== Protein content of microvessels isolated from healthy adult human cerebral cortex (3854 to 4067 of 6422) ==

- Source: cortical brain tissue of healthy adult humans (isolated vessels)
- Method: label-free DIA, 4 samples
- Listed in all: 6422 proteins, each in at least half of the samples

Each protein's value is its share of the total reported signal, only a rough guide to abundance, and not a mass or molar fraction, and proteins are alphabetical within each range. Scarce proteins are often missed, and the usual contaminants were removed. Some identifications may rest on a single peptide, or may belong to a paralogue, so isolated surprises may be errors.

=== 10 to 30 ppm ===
- ABCA2
- ABCB9
- ABCC9
- ABLIM2
- ACAP2
- ACBD3
- ACSBG1
- ACY1
- ADRA2A
- ALG13
- ARFGAP3
- ARSB
- ASPN
- ATG7
- ATP5MK
- BAG3
- BLTP2
- BNIP2
- BRD9
- BTN3A1
- C1S
- CACNA2D3
- CAMK2D
- CCDC102A
- CCDC90B
- CD248
- CDC73
- CDK11B
- CFAP20
- CHAMP1
- CHCHD4
- CHMP4B
- CHORDC1
- CLDN1
- CLEC2B
- CNBP
- CNNM2
- COG4
- COG8
- CPA4
- CTDNEP1
- CTDSP1
- CTSS
- CTTNBP2NL
- CYB5R2
- DCAF13
- DMAC2L
- DNAJB14
- DNAJC13
- DNAJC9
- DNLZ
- DPP3
- DRG2
- DYNLT3
- ELP1
- EXOSC5
- FAM174A
- FCGR2A
- FCHO2
- FHL5
- FNTB
- FUT11
- GABRB3
- GAD2
- GALNT1
- GLRX3
- GLRX5
- GOLM1
- GPC4
- GPRIN1
- GRID1
- GRM1
- GRM2
- GSDME
- GSK3B
- GSTZ1
- GTF3C4
- HDAC11
- HERC4
- HFE
- HSD17B7
- IGLV1-51
- IMPDH1
- INPP5D
- INTS5
- KLC2
- LAMTOR5
- LARP7
- LMO7
- LPAR1
- LZIC
- MAEA
- MAFG
- MAN2A1
- MARVELD2
- MCTP1
- MICAL3
- MIEN1
- MLST8
- MON2
- MRPL16
- MRPL18
- MRPL24
- MRPL44
- MRPL54
- MRPS35
- MSH2
- MTMR1
- MTMR2
- MTSS2
- MTX3
- NADSYN1
- NECAB1
- NEK9
- NFKB1
- NOP10
- NPEPL1
- NPIPB5
- NRF1
- NRXN2
- NXN
- OPALIN
- ORMDL2/ORMDL3/ORMDL1
- P2RX4
- PAG1
- PCYT1B
- PDCL3
- PDE1B
- PDF
- PEX16
- PFKFB2
- PIGU
- PIK3R4
- PIP5K1C
- PLAA
- PLXNC1
- POGLUT2
- POLR2I
- PPFIA1
- PPID
- PPM1A
- PPM1B
- PPP1R12B
- PPP1R14A
- PPP1R2
- PPP1R9B
- PPP2R5D
- PPP4C
- PRX
- PTRH2
- RAB13
- RAB32
- RABGAP1
- RALGAPB
- RCN3
- RCOR3
- RGS6
- RHBDD1
- RINT1
- RTN4RL2
- RYR2
- SCYL1
- SDC4
- SELENON
- SEMA7A
- SEPHS1
- SERPINF1
- SIN3B
- SKIC2
- SLC12A6
- SLC25A23
- SLC25A51
- SLC2A13
- SLC39A8
- SLC8A1
- SMTN
- SOAT1
- SPG21
- SPR
- STAMBP
- STX10
- STXBP6
- SYNPR
- SYT7
- TAPBPL
- TBC1D15
- TBC1D9B
- TBCD
- TCTE1
- TIA1
- TM4SF1
- TM4SF18
- TMCC3
- TMEM177
- TMEM184C
- TOR2A
- TRAPPC8
- TSFM
- TSPAN31
- TTYH2
- UBE2I
- UBQLN4
- UNC13B
- UROD
- VAT1L
- VPS26C
- VSIG10
- WDR11
- WDR45B
- WWOX
- XAB2
- ZC3HC1
- ZMAT2
- ZNF512